== SRRT – Arsenite-resistance protein 2 in Canis lupus ==

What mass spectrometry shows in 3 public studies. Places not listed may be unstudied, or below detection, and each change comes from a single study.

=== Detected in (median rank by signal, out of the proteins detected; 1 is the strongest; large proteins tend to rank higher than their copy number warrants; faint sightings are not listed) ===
- mammary tumor [rank 480 of 2000 (1 study)]
- SI-6 cells (Canis lupus familiaris with Influenza A virus) [rank 460 of 1300 (1 study)]
- MDCK cells (Canis lupus familiaris with Influenza A virus) [rank 480 of 1300 (1 study)]
- endothelial colony-forming cells [rank 1700 of 7200 (1 study)]